== RLP24 (Ribosome biogenesis protein RLP24) in Saccharomyces cerevisiae ==

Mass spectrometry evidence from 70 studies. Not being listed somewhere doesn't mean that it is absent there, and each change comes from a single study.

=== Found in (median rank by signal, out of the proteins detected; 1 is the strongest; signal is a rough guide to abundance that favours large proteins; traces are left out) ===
* cultured cells	rank 1100 of 3300 (62 studies, middle half 790 to 1500)

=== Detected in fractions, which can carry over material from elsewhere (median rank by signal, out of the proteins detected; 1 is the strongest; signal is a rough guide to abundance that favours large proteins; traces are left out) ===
* cultured cells, 78,000 g pellet	rank 290 of 2800 (1 study)
* cultured cells, pellet fraction (high molecular weight complexes)	rank 250 of 830 (1 study)
* cultured cells, 24,000 g pellet	rank 570 of 3400 (1 study)
* cultured cells, nucleus	rank 620 of 3300 (1 study)
* cultured cells, carbonate-washed membranes	rank 730 of 2900 (1 study)
* cultured cells, insoluble fraction	rank 760 of 3000 (2 studies, 640 to 870)
* cultured cells, 12,000 g pellet	rank 870 of 3600 (1 study)
* cultured cells, 1,000 g pellet	rank 1000 of 3900 (1 study)
* cultured cells, 6,000 g pellet	rank 1100 of 4000 (1 study)

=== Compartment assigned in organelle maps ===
* nucleus	yeast cells

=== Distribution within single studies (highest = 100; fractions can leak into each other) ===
* fractions of cultured cells: carbonate-washed membranes 100, ER membranes, Rtn1 immunoisolation 73, crude membranes 50, whole 34
* fractions of cultured cells: 100 kDa filter retentate 100, 30 kDa filter retentate 44, 50 kDa filter retentate 34
* fractions of cultured cells: 78,000 g pellet 100, 24,000 g pellet 49, 1,000 g pellet 36, 6,000 g pellet 32, down to cytosol 28

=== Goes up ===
* chromatin fraction of alpha-factor G1-arrested Saccharomyces cerevisiae cells | Zeocin vs untreated, in wild-type cells | 1.4-fold (n=3)
* Saccharomyces cerevisiae cells | 30 min recovery vs YPE growth, wild type | 1.6-fold (n=3)
* Saccharomyces cerevisiae cells | 2 h recovery vs YPE growth, wild type | 2.1-fold (n=3)

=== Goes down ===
* wild-type Saccharomyces cerevisiae cells grown in SCD medium | tunicamycin (4 h) vs untreated | 3.5-fold (n=4)
* wild-type Saccharomyces cerevisiae cells grown in SCD medium | tunicamycin (4 h) vs untreated, in rpn4 deletion cells | 2.6-fold (n=4)
* Saccharomyces cerevisiae chemostat cultures at dilution rate 0.2 per hour | nitrogen limitation (C/N 30) vs carbon limitation | 1.7-fold (n=2)
* Saccharomyces cerevisiae chemostat cultures at dilution rate 0.2 per hour | nitrogen limitation (C/N 50) vs carbon limitation | 2.3-fold (n=2)
* Saccharomyces cerevisiae chemostat cultures at dilution rate 0.2 per hour | nitrogen limitation (C/N 115) vs carbon limitation | 2.1-fold (n=2)
* Saccharomyces cerevisiae cells grown in synthetic complete glucose medium | ups1Δ vs wild type | 1.8-fold (n=4)
* Saccharomyces cerevisiae cells | 42 °C for 60 min vs 25 °C, Hsf1-depleted Msn2/4-deleted cells | 3.2-fold (n=3)
* Saccharomyces cerevisiae cells | 37 °C for 60 min vs 25 °C, Hsf1-depleted Msn2/4-deleted cells | 1.9-fold (n=3)
* Saccharomyces cerevisiae cells | Hsf1 depletion with Msn2/Msn4 deletion vs wild type, at 42 °C for 60 min | 1.9-fold (n=3)
* Saccharomyces cerevisiae anchor-away strain cells | 42 °C for 30 min vs 25 °C, Hsf1-depleted Msn2/4-deleted cells | 2.2-fold (n=3)
* Saccharomyces cerevisiae anchor-away strain cells | Hsf1 depletion with Msn2/Msn4 deletion vs control strain, at 42 °C for 30 min | 1.6-fold (n=3)
* sucrose gradient fractions of formaldehyde-crosslinked cytoplasmic extracts from Saccharomyces cerevisiae BY4741 cells | 0.45 mM H2O2 (15 min) vs untreated, monosome fraction | 1.9-fold (n=4)
* Saccharomyces cerevisiae BY4741 cells | 2 h glycerol at 37°C vs glucose, wild type | 1.6-fold (n=4)
* whole-cell homogenate of Saccharomyces cerevisiae (strain SSY122) cells grown in SCD medium | 8 mM DTT (2 h) vs untreated | 2.5-fold (n=3)
* whole-cell homogenate of Saccharomyces cerevisiae (strain SSY122) cells grown in SCD medium | 2 ug/ml tunicamycin (3 h) vs untreated | 1.8-fold (n=3)
* Saccharomyces cerevisiae cells | ethanol vs glucose as carbon source, wild type | 2.7-fold (n=4)

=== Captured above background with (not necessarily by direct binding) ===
* anti-GFP pull-downs from rapamycin-treated Saccharomyces cerevisiae cells | eGFP-Atg8 pull-down (Ede1 AIM mutant) vs untagged control | 2.2-fold (n=4)
* anti-myc immunoprecipitates from Saccharomyces cerevisiae cells | Nhp2-myc pull-down vs control pull-down | quantified only in Nhp2-myc IP (n=3)
* TAP pull-downs from Saccharomyces cerevisiae BY4741 cells grown in YPD | Prp43-TAP pull-down vs untagged control pull-down | 5.3-fold (n=4)

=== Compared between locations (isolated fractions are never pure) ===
* high-speed sedimentation fractions of cross-linked lysate of Saccharomyces cerevisiae cells expressing Myc-tagged Tpk3 | pellet vs supernatant fraction, unstressed | 6.8-fold higher (n=3)

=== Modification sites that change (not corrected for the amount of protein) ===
* S161 and/or S172 phosphorylation (Q07915): Saccharomyces cerevisiae BY4741 cells | starvation vs exponential growth | 9.1-fold lower (n=2)